yddM Uncharacterized HTH-type transcriptional regulator YddM in Escherichia coli

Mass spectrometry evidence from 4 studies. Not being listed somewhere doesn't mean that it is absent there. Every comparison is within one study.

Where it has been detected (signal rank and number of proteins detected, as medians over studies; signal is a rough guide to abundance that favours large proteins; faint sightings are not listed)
- cultured cells  rank 1400 of 2200 (4 studies, 1200 to 1700)

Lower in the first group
- Escherichia coli ATCC 25922 grown to early stationary phase in Mueller-Hinton broth; nitroxoline-resistant mutant M10 vs wild type: quantified only in wild type (n=4)
- Escherichia coli ATCC 25922 cells grown in LB to early stationary phase; corramycin (0.125x MIC) vs DMSO: 3.7-fold (n=4)